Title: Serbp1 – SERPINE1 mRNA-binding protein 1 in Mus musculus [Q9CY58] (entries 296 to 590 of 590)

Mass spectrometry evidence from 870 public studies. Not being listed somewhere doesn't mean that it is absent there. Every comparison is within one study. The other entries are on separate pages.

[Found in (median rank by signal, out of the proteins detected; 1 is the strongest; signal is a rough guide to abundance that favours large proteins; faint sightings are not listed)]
- heart infarct border zone: no. 1100 of 2900 (1 study)
- liver-recruited macrophages: no. 1300 of 4600 (1 study)
- heart left ventricle: no. 1100 of 2900 (7 studies, 590 to 1500)
- mesangial cells: no. 1200 of 3500 (1 study)
- 1-cell embryo: no. 900 of 2000 (2 studies, 830 to 960)
- cecal submucosal edema: no. 920 of 2100 (1 study)
- small intestine epithelium: no. 1300 of 4200 (2 studies, 990 to 1700)
- lacrimal gland: no. 780 of 1500 (1 study)
- metaphase II oocytes: no. 850 of 1600 (1 study)
- intestinal smooth muscle: no. 660 of 960 (1 study)
- subcutaneous adipose tissue: no. 1700 of 6200 (2 studies, 1500 to 1900)
- blood plasma: no. 1100 of 2400 (1 study)
- peripheral nerve: no. 1200 of 2900 (1 study)
- mixed forebrain culture: no. 1300 of 3300 (1 study)
- cortex: no. 1300 of 3400 (4 studies, 390 to 2800)
- intestinal crypts: no. 1400 of 3800 (2 studies, 1200 to 1600)
- aortic root: no. 1100 of 2400 (1 study)
- 2-cell embryo: no. 1100 of 2200 (1 study)
- superior mesenteric artery: no. 1200 of 2400 (1 study)
- rectus femoris muscle: no. 1200 of 2700 (1 study)
- aorta: no. 1500 of 4000 (4 studies, 1200 to 2200)
- synovial fluid: no. 1100 of 2000 (1 study)
- aortic arch: no. 1100 of 1900 (2 studies, 940 to 1200)
- kidney tubules: no. 1900 of 6100 (2 studies, 1800 to 2100)
- lung neutrophils: no. 1600 of 4000 (2 studies, 1400 to 1700)
- astrocytes: no. 2100 of 6800 (2 studies, 1200 to 2900)
- spinal cord: no. 1500 of 3400 (4 studies, 800 to 2000)
- dentate gyrus: no. 1600 of 3800 (2 studies, 1200 to 1900)
- kidney (Mus musculus with Mouse kidney parvovirus): no. 1200 of 2100 (1 study)
- cerebral microvessels: no. 1200 of 2300 (1 study)
- nucleus accumbens: no. 1600 of 3600 (2 studies, 1100 to 2000)
- cerebrospinal fluid: no. 1300 of 2500 (2 studies, 850 to 1800)
- ear dermis: no. 1200 of 2000 (1 study)
- hippocampal slice culture: no. 1200 of 1800 (1 study)
- nucleus pulposus: no. 1900 of 4300 (1 study)
- full-grown oocytes: no. 1600 of 3200 (2 studies, 660 to 2600)
- medial prefrontal cortex: no. 1400 of 2400 (1 study)
- kidney glomerulus: no. 2900 of 8800 (1 study)
- gastric epithelial cells: no. 2100 of 4400 (1 study)
- Purkinje cells: no. 1700 of 2600 (1 study)
- sperm: no. 2000 of 3800 (2 studies, 1400 to 2600)
- mini-oocytes: no. 2800 of 6000 (1 study)
- spleen T cells: no. 2200 of 3300 (1 study)
- mammary xenograft tumor (Homo sapiens with Mus musculus): no. 3700 of 8100 (1 study)
- hippocampal graft (Homo sapiens with Mus musculus): no. 3800 of 7600 (1 study)

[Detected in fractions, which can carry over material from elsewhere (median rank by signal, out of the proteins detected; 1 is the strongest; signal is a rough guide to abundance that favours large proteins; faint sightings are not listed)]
- testis, 80S ribosomes: no. 30 of 1400 (1 study)
- macrophages, ribosomes: no. 31 of 1400 (1 study)
- embryonic fibroblasts, chromatin gradient fraction 4: no. 47 of 1900 (1 study)
- bone marrow-derived dendritic cells, phagosomes: no. 57 of 2300 (1 study)
- neocortex, polysomes: no. 63 of 2000 (1 study)
- embryonic stem cells, cytosol: no. 90 of 3300 (1 study)
- iKras PDAC cells, RNA-bound proteins (OOPS interface): no. 77 of 2200 (1 study)
- stem cells, chromatin: no. 120 of 4300 (1 study)
- neocortex, 80S ribosomes: no. 88 of 2200 (1 study)
- J774 macrophages, light membranes: no. 100 of 3100 (1 study)
- lens, membranes: no. 37 of 330 (1 study)
- embryonic stem cells, ribosome-associated proteins: no. 56 of 730 (1 study)
- iKras PDAC cells, OOPS organic phase: no. 110 of 2600 (1 study)
- embryonic tissues, ribosomes: no. 53 of 570 (1 study)
- frontal cortex, synaptosomes: no. 120 of 3000 (1 study)
- cytotoxic T cells, culture medium: no. 73 of 1000 (1 study)
- RAW264.7 cells, extracellular vesicles: no. 70 of 930 (1 study)
- MH-S cells, extracellular vesicles: no. 160 of 4300 (1 study)
- MC38 cells, culture medium: no. 110 of 1800 (1 study)
- embryonic stem cells, nucleus: no. 180 of 4200 (3 studies, 140 to 420)
- embryonic stem cells, acid-extracted histones: no. 97 of 1200 (1 study)
- kidney, nuclear extract: no. 240 of 7200 (1 study)
- embryonic stem cells, ribosome pellet: no. 80 of 730 (1 study)
- mesothelial cells, cytosol: no. 200 of 4200 (1 study)
- forebrain, ribosome-enriched fraction: no. 65 of 400 (1 study)
- liver, nuclear extract: no. 260 of 6500 (1 study)
- MIN6 cells, culture medium: no. 110 of 1100 (1 study)
- pancreas, soluble fraction: no. 210 of 4000 (1 study)
- thymus, ribosomes: no. 55 of 230 (1 study)
- B16-F10 cells, protein aggregates: no. 140 of 1400 (1 study)
- primary hepatocytes, culture medium: no. 210 of 2900 (1 study)
- retina photoreceptor segments, photoreceptor segments: no. 220 of 3000 (1 study)
- C2C12 cells, cytoplasm: no. 340 of 6900 (1 study)
- bone marrow, cytoplasm: no. 350 of 7300 (1 study)
- pancreatic cancer cells, culture medium: no. 220 of 2800 (1 study)
- brain, RNA-bound proteins (XRNAX): no. 110 of 670 (1 study)
- pluripotent stem cells, chromatin: no. 320 of 5600 (1 study)
- hepatic stellate cells, cytosol: no. 240 of 3100 (1 study)
- small intestinal epithelial cells, cytosol: no. 300 of 4900 (1 study)
- 9091 pancreatic cancer cells, culture medium: no. 240 of 2700 (1 study)
- cortical neurons, membranes: no. 210 of 1900 (1 study)
- bone marrow-derived macrophages, phagosomes: no. 220 of 2100 (1 study)
- pachytene/diplotene/diakinesis spermatocytes, chromatin: no. 220 of 2000 (1 study)
- kidney, ribosomes: no. 91 of 310 (1 study)
- dental epithelium, nucleus: no. 230 of 2000 (1 study)
- embryonic stem cells, nuclear extract: no. 300 of 3200 (2 studies, 210 to 390)
- liver, post-nuclear supernatant: no. 330 of 3800 (1 study)
- cancer-associated fibroblasts, culture medium: no. 310 of 3400 (1 study)
- brain, pericentric heterochromatin: no. 300 of 2800 (1 study)
- leptotene/zygotene spermatocytes, chromatin: no. 240 of 1700 (1 study)
- 8661 pancreatic cancer cells, culture medium: no. 300 of 2600 (1 study)
- heart left ventricle, soluble fraction: no. 380 of 3800 (1 study)
- C2C12 myotubes, culture medium: no. 220 of 1200 (1 study)
- cortical neuron soma, soma: no. 480 of 5800 (1 study)
- embryonic stem cells, mitotic chromosomes: no. 360 of 3100 (1 study)
- retina outer nuclear layer, outer nuclear layer: no. 370 of 3200 (1 study)
- E0771 LM2 cells, plasma membrane: no. 390 of 3300 (1 study)
- embryonic fibroblasts, membranes: no. 420 of 3700 (1 study)
- induced regulatory T cells, cell surface: no. 350 of 2400 (1 study)
- lung, nuclear extract: no. 630 of 7400 (1 study)
- pancreatic cancer cell lines, culture medium: no. 190 of 650 (1 study)
- Tm1 cells, culture medium: no. 230 of 940 (1 study)
- brain, nucleus: no. 430 of 3100 (1 study)
- Melan-a cells, culture medium: no. 230 of 850 (1 study)
- bone marrow neutrophils, neutrophil extracellular traps (Mus musculus with SFTS virus): no. 530 of 4200 (1 study)
- brown adipocytes, mitochondria: no. 500 of 3200 (1 study)
- skeletal muscle, soluble fraction: no. 480 of 3100 (1 study)
- embryonic fibroblasts, culture medium: no. 410 of 2200 (2 studies, 240 to 570)
- brain endothelial cells, culture medium: no. 400 of 2000 (1 study)
- liver, cytoplasm: no. 720 of 6600 (1 study)
- cortical cultures, culture medium: no. 460 of 2500 (1 study)
- GT1-7 cells, light organelle pellet: no. 570 of 3500 (1 study)
- bone marrow neutrophils, neutrophil extracellular traps: no. 660 of 4600 (1 study)
- bone marrow, membranes: no. 910 of 8500 (1 study)
- cortical cultures, culture medium (Mus musculus with Human alphaherpesvirus 1): no. 510 of 2600 (1 study)
- primary myoblasts, cytoplasm: no. 620 of 3800 (1 study)
- gastrocnemius muscle, soluble fraction: no. 680 of 4300 (1 study)
- embryonic stem cells, chromatin: no. 620 of 3500 (3 studies, 120 to 1300)
- liver, pericentric heterochromatin: no. 490 of 2100 (1 study)
- embryonic fibroblasts, cytoplasm: no. 470 of 2000 (1 study)
- embryonic fibroblasts, chromatin gradient fraction 2: no. 480 of 1900 (1 study)
- cerebral cortex, cytosol: no. 990 of 8200 (1 study)
- mesothelial cells, membranes: no. 850 of 6000 (1 study)
- brown adipose tissue, mitochondria: no. 750 of 4300 (1 study)
- astrocytes, culture medium: no. 690 of 3400 (1 study)
- spinal cord, insoluble fraction: no. 740 of 3800 (1 study)
- primary hepatocytes, insoluble fraction: no. 570 of 2200 (1 study)
- C2C12 cells, nucleus: no. 970 of 5800 (1 study)
- inferior colliculus, synaptosome-enriched P2 fraction: no. 900 of 4700 (1 study)
- liver, nucleus: no. 700 of 2800 (1 study)
- small intestinal epithelial cells, membranes: no. 1100 of 6400 (1 study)
- liver, membranes: no. 810 of 3500 (1 study)
- hippocampus, cytosol: no. 1200 of 7800 (1 study)
- epiblast stem cells, chromatin: no. 890 of 4000 (1 study)
- T-cell blasts, exosomes: no. 810 of 3100 (1 study)
- heart, decellularized extracellular matrix: no. 750 of 2600 (1 study)
- RAW264.7 cells, phagosomes: no. 810 of 2800 (1 study)
- T-cell blasts, T-cell immunological synaptosomes: no. 910 of 3300 (1 study)
- cerebral cortex, synaptoneurosomes: no. 1500 of 8600 (1 study)
- GT1-7 cells, mitochondria: no. 940 of 3400 (1 study)
- heart, membranes: no. 1000 of 3800 (2 studies, 690 to 1400)
- hepatic stellate cells, membranes: no. 1100 of 3900 (1 study)
- gonadal white adipocytes, culture medium: no. 1600 of 6900 (1 study)
- hippocampus, synaptosomes: no. 1900 of 8100 (1 study)
- brain microvessels, microvascular fragments: no. 2200 of 9100 (1 study)
- cerebral cortex, synaptosomes: no. 2200 of 8100 (1 study)

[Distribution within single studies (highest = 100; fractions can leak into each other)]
- blastocyst 100, morula 28, germinal vesicle oocytes 9, 4-cell embryo 7, down to 2-cell embryo 3
- spleen 100, skeletal muscle 63, kidney 54, liver 51, down to heart 41
- liver 100, kidney 71, brain 36
- intestinal crypt (Paneth cell-enriched) 100, intestinal smooth muscle 30, intestinal villus 18
- thymus 100, spleen 69, lung 14
- blastocyst 100, morula 72, 8-cell embryo 44, MII oocytes 39, down to late 1-cell embryo 33
- skeletal muscle 100, muscle-tendon junction 82, tendon 34
- BV-2 cells 100, microglia 42, cultured microglia 32
- liver 100, kidney 71, brain 53
- small intestine 100, liver 73, skeletal muscle 63, heart 53, down to lung 31
- paw skin 100, dorsal root ganglion 34, sciatic nerve 17, dorsal spinal cord 14
- fractions of neural stem cells: cytosol 100, whole 57, nucleus 23
- fractions of 4T1 cells: 2800 g pellet 100, large extracellular vesicles 66, blebbisomes 25, small extracellular vesicles 17, down to motile vesicles 5

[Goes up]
- high-fat diet vs normal chow diet — aorta arch of adult male Ldlr-/- mice — 1.6x (n=5)
- angiotensin II infusion vs saline — aorta segments of adult male Ldlr-/- mice — 1.7x (n=48)
- LPS + IL-4 stimulation vs naive — primary B cells from mouse lymph nodes, activated in culture — 3x (n=3)
- activated vs naive — primary B cells from mouse lymph nodes — 4.4x (n=3)
- LPS and IL-4 (24 h) vs naive — CD19+ B cells sorted from lymph nodes of adult C57BL/6 mice — 2.8x (n=3)
- anti-CD40 (40 h) vs naive — B cells purified from lymph nodes of adult C57BL/6 mice — 2.6x (n=3)
- anti-CD40 + IL-4 (40 h) vs naive — B cells purified from lymph nodes of adult C57BL/6 mice — 3.5x (n=3)
- anti-IgM (40 h) vs naive — B cells purified from lymph nodes of adult C57BL/6 mice — 3.9x (n=3)
- anti-IgM + anti-CD40 (40 h) vs naive — B cells purified from lymph nodes of adult C57BL/6 mice — 3.8x (n=3); this study has 2 more such comparisons
- blastocyst vs full-grown oocyte — blastocysts from C57BL/6J female x PWK/PhJ male mice, cultured in vitro from 8-cell embryos vs full-grown oocytes of C57BL/6J female mice — 4.4x (n=2)
- PGN4.9 nanoadjuvant vs no nanoadjuvant, in IL-4-polarised macrophages — bone marrow-derived macrophages from C57BL/6 mice differentiated in culture with M-CSF — 4.4x (n=3)
- leukemia with homozygous mutant IL7R vs control pro/pre-B cells — sorted CD45-intermediate B220-intermediate IgM-negative pro- and pre-B cell precursors from bone marrow of mice — 1.5x (n=3)
- 24 h anti-CD3/CD28 activation vs resting, wild type — naive CD4 T cells sorted from lymph nodes of mice — 2.2x (n=3)
- CD3/CD28 stimulation for 48 h vs not stimulated, Foxk1 knockout — CD8+ T cells from wild-type mice — 1.7x (n=4)
- neonatal vs normal-hearing adult — cochleae of male BALB/c mice vs cochleae of adult male BALB/c mice — 3x (n=3)
- RAPIDASH eluate vs sucrose cushion pellet — ribosome-associated proteins enriched by RAPIDASH from mouse E14 embryonic stem cells vs ribosome-containing sucrose cushion pellet from mouse E14 embryonic stem cells — 1.4x (n=3)
- heterozygous Chchd10 mutant knock-in vs wild type — heart tissue of mice — 1.3x (n=4)
- wild-type Citrobacter rodentium infection vs uninfected — intestinal epithelial cells isolated from the colon of mice — 2.3x (n=2)
- unilateral ureteral obstruction vs sham operation — kidney of adult mice — 1.7x (n=5)
- DEN-induced tumor vs saline-treated liver — mitochondria isolated from liver of adult C3H/HeJ mice — 13x (n=8)
- DEN-induced tumor vs nontumor tissue of DEN-treated mice — mitochondria isolated from liver of adult C3H/HeJ mice — 7.6x (n=9)
- MYC-driven hepatocellular carcinoma (MYC on) vs normal liver (MYC off) — liver of LAP-tTA/tetO-MYC mice — 3.7x (n=9)
- bleomycin vs saline, in Vcan heterozygous mice — lung tissue of mice — 1.9x (n=3)
- lean-mouse adipocyte EVs (ultracentrifugation) vs vehicle — SILAC heavy-labelled mouse MIN6 insulinoma cells — 1.6x (n=4)
- morula vs 8-cell embryo — mouse oocytes and pre-implantation embryos, zona pellucida removed — 4.7x (n=2)
- morula vs 8-cell embryo — mouse oocytes and preimplantation embryos — 1.6x (n=3)
- 24 h activation with anti-CD3/CD28 vs resting, young mice — naive CD4+ T cells purified from spleens of mice — 2.1x (n=3)
- ERK inhibitor (24 h) vs DMSO — primary myoblasts isolated from mouse gastrocnemius muscle and expanded in culture — 1.5x (n=3)
- Pkp2 conditional knockout vs control — right ventricle of mice — 1.3x (n=5)
- activated (CD11a-positive) vs control (CD11a-negative) CD4+ T cells, in wild-type mice — flow-sorted splenic CD4+ T cells from Plasmodium chabaudi-infected mice at day 6 of infection — 1.6x (n=3)
- activated (CD11a-positive) vs control (CD11a-negative) CD4+ T cells, in P2rx7 knockout mice — flow-sorted splenic CD4+ T cells from Plasmodium chabaudi-infected mice at day 6 of infection — 2x (n=3)
- cold (5 °C) vs thermoneutral (30 °C), 3 weeks — subcutaneous white adipose tissue of male C57BL/6J mice — 1.8x (n=5)

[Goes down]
- trametinib plus nintedanib (7 days) vs untreated — secreted proteins in concentrated culture supernatant of mouse 9091 pancreatic cancer cells — 1.7x (n=3)
- quizartinib (24 h) vs untreated — mouse Ba/F3 cells expressing FLT3-ITD with the insertion in the juxtamembrane domain — 1.5x (n=4)
- 4 weeks vs 1 week of age — brain of C57BL/6J mice — 2.2x (n=9)
- ZNG1 mutant vs wild type, both with Beng50 — cultured mouse cells with mutant ZNG1 vs cultured mouse cells with wild-type ZNG1 — 2.3x (n=4)
- CYLD-deficient vs wild-type, day 3 of reprogramming — mouse embryonic fibroblasts and early iPSC colonies during reprogramming with Yamanaka factors — 1.8x (n=3)
- CYLD-deficient vs wild-type, day 4 of reprogramming — mouse embryonic fibroblasts and early iPSC colonies during reprogramming with Yamanaka factors — 2.1x (n=3)
- day 4 neutrophils vs day 0 progenitors, control cells — neutrophils differentiated from mouse Hoxb8 cells for 4 days vs mouse Hoxb8 cell-derived progenitors, before differentiation — 4.9x (n=3)
- 4 weeks vs 1 week of age — kidney of C57BL/6J mice — 1.6x (n=10)
- postnatal day 30 vs postnatal day 1, wild type — whole lenses of postnatal day 30 C57BL/6J mice vs whole lenses of postnatal day 1 C57BL/6J mice — 1.4x (n=3)
- 32 °C vs 37 °C, both in 350 mOsm/l medium — quiescent primary lung fibroblasts from mice, grown to confluence in culture — 1.3x (n=2)
- day 21 vs day 7 of osteogenic differentiation — matrix vesicles isolated from extracellular matrix of MC3T3-E1 mouse osteoblast cultures — 1.7x (n=3)
- 24 h 2D culture of primary hepatocytes vs whole liver — primary hepatocytes isolated from liver of adult male C57BL/6NTac mice and 2D-cultured vs liver of adult male C57BL/6NTac mice — 2.6x (n=8)
- IFN-γ activation vs resting — phagosomes isolated from RAW264.7 mouse macrophages — 2.2x (n=3)

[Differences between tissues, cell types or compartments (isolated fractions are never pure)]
- MoVes vs large EVs — extracellular vesicles from mouse 4T1 breast cancer cells — 16x lower (n=3)
- GFP-positive interneurons vs GFP-negative cells, both from sham mice — Mus musculus — 1.6x higher (n=6)
- dorsal spinal cord vs dorsal root ganglia — Mus musculus — 2.4x lower (n=6)
- heart vs skeletal muscle — Mus musculus — 1.6x lower (n=4)
- crypt region (Paneth cell-enriched) vs villi — laser-capture microdissected regions of mouse small intestine — 4.5x higher (n=3)
- crypt region (Paneth cell-enriched) vs smooth muscle — laser-capture microdissected regions of mouse small intestine — 3.1x higher (n=3)
- villi vs crypts, both pair-fed — Mus musculus — 1.9x lower (n=7)
- kidney vs brain — Mus musculus — 1.9x higher (n=2)
- kidney vs brain — Mus musculus — 1.3x higher (n=2)
- abscess vs cortex, 4 days post infection — Mus musculus — 3.5x higher (n=3)
- liver vs brain — Mus musculus — 2.8x higher (n=2)
- liver vs brain — Mus musculus — 1.9x higher (n=2)
- lung vs kidney — Mus musculus — quantified only in lung (n=3)
- lung vs liver, ZT7 — Mus musculus nuclear extract — 3.4x lower (n=3)
- mesangial cells vs endothelial cells — Mus musculus — 1.7x lower (n=5)
- nucleus vs whole cell input — mouse neural stem cells — 2.4x lower (n=4)
- nucleus vs cytosol — mouse neural stem cells — 4.4x lower (n=4)
- sorted mast cells vs total peritoneal exudate cells — Mus musculus — 2.7x lower (n=6)
- podocytes vs endothelial cells — Mus musculus — 1.9x lower (n=5)
- outer nuclear layer vs photoreceptor segments, in control mice — Mus musculus — 2x lower (n=6)
- epithelial cell-enriched fraction vs whole jejunum tissue — Mus musculus — 1.9x lower (n=9)
- TIS vs parental cell lysate — Mus musculus T-cell blasts — 11x lower (n=3)
- exosomes vs parental cell lysate — Mus musculus T-cell blasts — 3.1x lower (n=3)
- TIS vs parental cell lysate — Mus musculus T-cell blasts — 3.8x lower (n=3)
- exosomes vs parental cell lysate — Mus musculus T-cell blasts — 7x lower (n=3)
- tendon vs central muscle — soleus muscle of mice, dissected into parts — 2.8x lower (n=4)
- tendon vs muscle-tendon junction — soleus muscle of mice, dissected into parts — 2.7x lower (n=4)

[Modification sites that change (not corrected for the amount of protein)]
- S152 phosphorylation (Q9CY58): dexamethasone vs untreated, both insulin-stimulated — mouse 3T3-L1 adipocytes differentiated in culture — 1.6x higher (n=4)
- S152 phosphorylation (Q9CY58): TNF vs untreated, both insulin-stimulated — mouse 3T3-L1 adipocytes differentiated in culture — 1.7x higher (n=4)
- S152 phosphorylation (Q9CY58): dexamethasone vs untreated, both unstimulated — mouse 3T3-L1 adipocytes differentiated in culture — 1.6x higher (n=4)
- S152 phosphorylation (Q9CY58): TNF vs untreated, both unstimulated — mouse 3T3-L1 adipocytes differentiated in culture — 1.9x higher (n=4)
- S152 phosphorylation (Q9CY58): antimycin A vs untreated, both unstimulated — mouse 3T3-L1 adipocytes differentiated in culture — 1.8x higher (n=4)
- S152 phosphorylation (Q9CY58): MEK inhibitor vs DMSO — mouse Ba/F3 pro-B cells expressing JAK2 V617F — quantified only in DMSO (n=4)
- S187 phosphorylation (Q9CY58): high KCl (56 mM, 5 min) vs low KCl (5.6 mM, 5 min) — cultured hippocampal neurons from mouse embryos (DIV21) — 1.8x higher (n=4)
- S197 phosphorylation (Q9CY58): HBSS starvation (1 h) vs fed DMEM, in ULK1-re-expressing cells — ULK1/ULK2 double knockout mouse embryonic fibroblasts — 1.8x lower (n=5)
- S197 phosphorylation (Q9CY58): pilocarpine-induced status epilepticus vs mock treatment, both 24 h after, diazepam given to both — hippocampus of adult male C57BL/6N mice — 1.4x higher (n=4)
- S197 phosphorylation (Q9CY58): day 3 vs day 1 after plating, Erk1 R84H — mouse NIH3T3 cell clones stably expressing human Erk1 — 2.6x lower (n=3)
- S199 phosphorylation (Q9CY58): Ybx1 shRNA knockdown vs non-targeting shRNA — mouse Ba/F3 pro-B cells expressing JAK2 V617F — 1.6x higher (n=4)
- S202 phosphorylation (Q9CY58): chronic insulin vs untreated, both insulin-stimulated — mouse 3T3-L1 adipocytes differentiated in culture — 3.3x lower (n=4)
- S203 phosphorylation (Q9CY58): dexamethasone vs untreated, both insulin-stimulated — mouse 3T3-L1 adipocytes differentiated in culture — 2.3x higher (n=4)
- S203 phosphorylation (Q9CY58): dexamethasone vs untreated, both unstimulated — mouse 3T3-L1 adipocytes differentiated in culture — 3.3x higher (n=4)
- S203 phosphorylation (Q9CY58): long-acting glucagon analogue vs vehicle, chow diet — liver of mice — 3.2x higher (n=4)
- S205 phosphorylation (Q9CY58): norepinephrine (30 min) vs untreated — isolated pancreatic islets of mice — 2.1x lower (n=3)
- S234 phosphorylation (Q9CY58): insulin stimulation vs no insulin, both untreated — 3T3-L1 adipocytes differentiated in culture from fibroblasts — 1.6x higher (n=4)
- S234 phosphorylation (Q9CY58): insulin (100 nM, 10 min) vs no insulin, in dexamethasone-treated cells — mouse 3T3-L1 adipocytes differentiated in culture — 1.8x higher (n=4)
- S234 phosphorylation (Q9CY58): insulin (100 nM, 10 min) vs no insulin, in MPQ-treated cells — mouse 3T3-L1 adipocytes differentiated in culture — 1.9x higher (n=4)
- S234 phosphorylation (Q9CY58): TNF vs untreated, both unstimulated — mouse 3T3-L1 adipocytes differentiated in culture — 1.8x higher (n=4)
- S234 phosphorylation (Q9CY58): JAK2 V617F vs wild-type JAK2, both untreated — mouse Ba/F3 pro-B cells expressing JAK2 — 1.8x lower (n=4)
- S234 phosphorylation (Q9CY58): quizartinib (24 h) vs untreated — mouse Ba/F3 cells expressing FLT3-ITD with the insertion in the juxtamembrane domain — 1.7x lower (n=4)
- S234 phosphorylation (Q9CY58): 450 mOsm/l medium vs 350 mOsm/l control, both at 37 °C — quiescent primary lung fibroblasts from mice, grown to confluence in culture — 1.5x lower (n=2)
- S234 phosphorylation (Q9CY58): p38a deletion (4-hydroxytamoxifen) vs ethanol vehicle — mouse mammary tumour cells with a conditional p38a (Mapk14) allele, SILAC-labelled cultures, phosphopeptide-enriched — 3x higher (n=7)
- S234 phosphorylation (Q9CY58): day 3 vs day 1 after plating, Erk1 R84H — mouse NIH3T3 cell clones stably expressing human Erk1 — 3.9x lower (n=3)
- S234 phosphorylation (Q9CY58): BVD-523 vs no inhibitor, Erk1 R84S, day 3 — mouse NIH3T3 cell clones stably expressing human Erk1 — 2x lower (n=3)
- S234 phosphorylation (Q9CY58): Fgfr2 lacking exon 18 overexpression vs GFP — mouse NMuMG mammary epithelial cells stably expressing the indicated construct — 2.6x higher (n=4)
- S234 phosphorylation (Q9CY58): Fgfr2 lacking exon 18 vs full-length Fgfr2 — mouse NMuMG mammary epithelial cells stably expressing the indicated construct — 2x higher (n=4)
- S243 phosphorylation (Q9CY58): dexamethasone vs untreated, both insulin-stimulated — mouse 3T3-L1 adipocytes differentiated in culture — 4x higher (n=4)
- S243 phosphorylation (Q9CY58): antimycin A vs untreated, both insulin-stimulated — mouse 3T3-L1 adipocytes differentiated in culture — 3.1x higher (n=4)
- S243 phosphorylation (Q9CY58): JAK2 V617F vs wild-type JAK2, both untreated — mouse Ba/F3 pro-B cells expressing JAK2 — 1.5x higher (n=4)
- S243 phosphorylation (Q9CY58): enalapril and metoprolol vs saline, in sham-operated mice — left ventricle tissue of adult mice — 3.4x lower (n=6)
- S243 phosphorylation (Q9CY58): 32 °C vs 37 °C, both in 350 mOsm/l medium — quiescent primary lung fibroblasts from mice, grown to confluence in culture — 2.4x lower (n=2)
- S247 phosphorylation (Q9CY58): 32 °C vs 37 °C, both in 350 mOsm/l medium — quiescent primary lung fibroblasts from mice, grown to confluence in culture — 3.4x lower (n=2)
- S25 phosphorylation (Q9CY58): chronic insulin vs untreated, both insulin-stimulated — mouse 3T3-L1 adipocytes differentiated in culture — 1.8x higher (n=4)
- S252 phosphorylation (Q9CY58): insulin (100 nM, 10 min) vs no insulin, in TNF-treated cells — mouse 3T3-L1 adipocytes differentiated in culture — 3.8x lower (n=4)
- S252 phosphorylation (Q9CY58): JAK2 V617F vs wild-type JAK2, both untreated — mouse Ba/F3 pro-B cells expressing JAK2 — 2.4x higher (n=4)
- S252 phosphorylation (Q9CY58): Ybx1 shRNA knockdown vs non-targeting shRNA — mouse Ba/F3 pro-B cells expressing JAK2 V617F — 1.7x higher (n=4)
- S252 phosphorylation (Q9CY58): quizartinib (24 h) vs untreated — mouse Ba/F3 cells expressing FLT3-ITD with the insertion in the juxtamembrane domain — 3.2x lower (n=4)
- S329 phosphorylation (Q9CY58): dexamethasone vs untreated, both insulin-stimulated — mouse 3T3-L1 adipocytes differentiated in culture — 3x higher (n=4)
- S329 phosphorylation (Q9CY58): dexamethasone vs untreated, both unstimulated — mouse 3T3-L1 adipocytes differentiated in culture — 2.5x higher (n=4)
- S329 phosphorylation (Q9CY58): MEK inhibitor vs DMSO — mouse Ba/F3 pro-B cells expressing JAK2 V617F — quantified only in DMSO (n=4)
- S329 phosphorylation (Q9CY58): enalapril and metoprolol vs saline, in sham-operated mice — left ventricle tissue of adult mice — 2.2x lower (n=6)
- S329 phosphorylation (Q9CY58): 32 °C vs 37 °C, both in 350 mOsm/l medium — quiescent primary lung fibroblasts from mice, grown to confluence in culture — 1.3x lower (n=2)
- S329 phosphorylation (Q9CY58): day 3 vs day 1 after plating, wild-type Erk1 — mouse NIH3T3 cell clones stably expressing human Erk1 — 2.2x higher (n=3)
- S329 phosphorylation (Q9CY58): Fgfr2 lacking exon 18 overexpression vs GFP — mouse NMuMG mammary epithelial cells stably expressing the indicated construct — 1.5x higher (n=4)
- S329 phosphorylation (Q9CY58): Fgfr2 lacking exon 18 fused to Bicc1 vs full-length Fgfr2 fused to Bicc1 — mouse NMuMG mammary epithelial cells stably expressing the indicated construct — 1.9x higher (n=3)
- S337 phosphorylation (Q9CY58): 32 °C vs 37 °C, both in 350 mOsm/l medium — quiescent primary lung fibroblasts from mice, grown to confluence in culture — 1.3x lower (n=2)
- S390 phosphorylation (Q9CY58): insulin (100 nM, 10 min) vs no insulin, in control cells — mouse 3T3-L1 adipocytes differentiated in culture — 4.5x higher (n=6)
- S390 phosphorylation (Q9CY58): chronic insulin vs untreated, both insulin-stimulated — mouse 3T3-L1 adipocytes differentiated in culture — 2.6x lower (n=4)
- S391 phosphorylation (Q9CY58): 4OHT induction of cRAF-ErT2 (2 h) vs non-induced, both with DMSO — Erk1-knockout, Erk2-null mouse embryonic stem cells expressing analogue-sensitive Erk2 Q103A and inducible cRAF-ErT2 — 2.5x higher (n=3)
- S391 phosphorylation (Q9CY58): 1-NM-PP1 vs DMSO pretreatment, both with 4OHT induction — Erk1-knockout, Erk2-null mouse embryonic stem cells expressing analogue-sensitive Erk2 Q103A and inducible cRAF-ErT2 — 2.5x lower (n=3)
- S63 phosphorylation (Q9CY58): insulin (100 nM, 10 min) vs no insulin, in MPQ-treated cells — mouse 3T3-L1 adipocytes differentiated in culture — 2.8x lower (n=4)
- S63 phosphorylation (Q9CY58): antimycin A vs untreated, both unstimulated — mouse 3T3-L1 adipocytes differentiated in culture — 14x higher (n=4)
- S63 phosphorylation (Q9CY58): 32 °C vs 37 °C, both in 350 mOsm/l medium — quiescent primary lung fibroblasts from mice, grown to confluence in culture — 1.9x lower (n=2)
- S74 phosphorylation (Q9CY58): Dp1Tyb (three Dyrk1a copies) vs Dp1Tyb with Dyrk1a reduced to two copies — embryonic hearts of E13.5 mice — 1.7x higher (n=5)
- S74 phosphorylation (Q9CY58): norepinephrine (30 min) vs untreated — isolated pancreatic islets of mice — 1.5x lower (n=3)
- T232 phosphorylation (Q9CY58): p38a deletion (4-hydroxytamoxifen) vs ethanol vehicle — mouse mammary tumour cells with a conditional p38a (Mapk14) allele, SILAC-labelled cultures, phosphopeptide-enriched — 3.2x higher (n=7)
- Y207 phosphotyrosine (Q9CY58): Fgfr2 lacking exon 18 vs full-length Fgfr2 — mouse NMuMG mammary epithelial cells stably expressing the indicated construct — quantified only in Fgfr2-FL (n=3)